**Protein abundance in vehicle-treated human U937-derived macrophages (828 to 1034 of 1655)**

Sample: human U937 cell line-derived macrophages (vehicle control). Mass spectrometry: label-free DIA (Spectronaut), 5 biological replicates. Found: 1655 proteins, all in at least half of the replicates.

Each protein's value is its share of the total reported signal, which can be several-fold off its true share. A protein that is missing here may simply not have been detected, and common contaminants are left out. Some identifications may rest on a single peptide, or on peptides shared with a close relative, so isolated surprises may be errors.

symbol	abundance (%)
AKAP9	0.013
RPS9	0.013
NUP107	0.013
MTHFD1L	0.013
BAT3	0.013
DEF6	0.013
SPTBN1	0.013
PLCB2	0.013
GLMN	0.013
MYCBP2	0.013
YME1L1	0.013
TRIM25	0.013
TAP1	0.013
RCL1	0.013
GTF2E1	0.013
TOM1	0.013
SF3B6	0.013
WDR12	0.013
PRIM2	0.013
SPI1	0.013
RBM39	0.013
DYSF	0.013
ARHGAP1	0.013
SRPRA	0.013
ACYP1	0.013
PRCP	0.013
PES1	0.012
TFCP2	0.012
RMDN1	0.012
NDEL1	0.012
SND1	0.012
TMEM161A	0.012
NMNAT1	0.012
RBBP7	0.012
SLC12A9	0.012
TOP2A	0.012
ERAP1	0.012
CAPN1	0.012
UBA3	0.012
PRPF39	0.012
PPP1CB	0.012
NT5DC1	0.012
HK2	0.012
MRPS9	0.012
MAGOHB	0.012
NAP1L4	0.012
GK2	0.012
ITGAM	0.012
PTK2B	0.012
PPP3CA	0.012
NSUN2	0.012
RASSF5	0.012
COL4A3BP	0.012
RFC4	0.012
MRPS23	0.012
USP11	0.012
DNAJC13	0.012
CSTF2	0.012
NUP205	0.012
FAM91A1	0.012
ATAD3A	0.012
ACOX3	0.012
NAT10	0.011
GOLGA2	0.011
LPGAT1	0.011
CSNK2A2	0.011
GALNT2	0.011
SF3A1	0.011
TBC1D15	0.011
NUMA1	0.011
VKORC1L1	0.011
ARF4	0.011
ADA	0.011
DOP1B	0.011
EIF3D	0.011
STAT2	0.011
HIBCH	0.011
PREP	0.011
SETD3	0.011
ACSL5	0.011
MCU	0.011
CCDC22	0.011
EIF3L	0.011
PDLIM2	0.011
SMU1	0.011
EDEM3	0.011
GSR	0.011
DRG1	0.011
IPO13	0.011
SOWAHD	0.011
KIAA1468	0.011
RPS21	0.011
RUVBL2	0.01
SLC16A3	0.01
SH3KBP1	0.01
MACF1	0.01
PRKCSH	0.01
IAH1	0.01
NSUN5	0.01
TOR1A	0.01
TOR1AIP1	0.01
DNAJC10	0.01
OPA1	0.01
AKR7A2	0.01
IQGAP2	0.01
PSME4	0.01
RGS19	0.0099
SEC24A	0.0099
TARS2	0.0099
RALY	0.0099
HEATR1	0.0099
STX10	0.0098
ATP5MG	0.0098
MTOR	0.0098
SNTB1	0.0098
EIF3I	0.0098
MTREX	0.0098
CTSG	0.0097
MARCHF5	0.0097
OSBPL9	0.0097
VPS18	0.0096
OPTN	0.0096
KRR1	0.0096
RCOR1	0.0095
USP7	0.0095
CLPX	0.0095
CLTA	0.0095
LARP1	0.0094
OGFR	0.0094
GLUD1	0.0094
FOXRED1	0.0094
RPL27	0.0094
MAPK14	0.0094
ARAP1	0.0093
CHD1L	0.0093
WASF3	0.0093
COG3	0.0093
TIPRL	0.0093
ANAPC1	0.0093
HADHA	0.0093
LEMD3	0.0092
HSPBP1	0.0092
POLDIP3	0.0092
SLC2A1	0.0091
RETSAT	0.0091
MALT1	0.009
MSH6	0.009
TRA2A	0.009
LMNB2	0.009
MYBBP1A	0.009
GMPS	0.009
VPS13C	0.0089
TCIRG1	0.0089
HUWE1	0.0089
MAIP1	0.0089
DARS1	0.0089
CRTAP	0.0089
MRPL44	0.0089
VPS45	0.0089
CPD	0.0088
CAPNS1	0.0088
MRPL13	0.0088
TRPV2	0.0088
WASHC5	0.0088
STK24	0.0088
SMC1A	0.0087
CSNK1A1	0.0087
SLC33A1	0.0087
STX16-NPEPL1	0.0086
MMUT	0.0086
POLR2C	0.0085
MCMBP	0.0085
WASHC1	0.0085
BOLA2	0.0085
BAG5	0.0085
KIF22	0.0084
OXSR1	0.0084
GBF1	0.0084
STK3	0.0084
MCM7	0.0083
IPO7	0.0083
AHNAK	0.0083
GTF2I	0.0083
TPD52L2	0.0082
SPG21	0.0082
PABPN1	0.0082
GRK2	0.0082
RAN	0.0082
RPL17	0.0082
TXN	0.0082
U2SURP	0.0082
FRG1	0.0082
MBNL1	0.0082
RPAP1	0.0081
TMEM164	0.0081
FAP	0.0081
NOP2	0.0081
GCLC	0.0081
PSMA6	0.0081
DNAJC11	0.0081
VDAC2	0.008
USP3	0.008
PFDN5	0.008
SLC25A24	0.008
NUP133	0.0079
APOO	0.0079
NECAP2	0.0079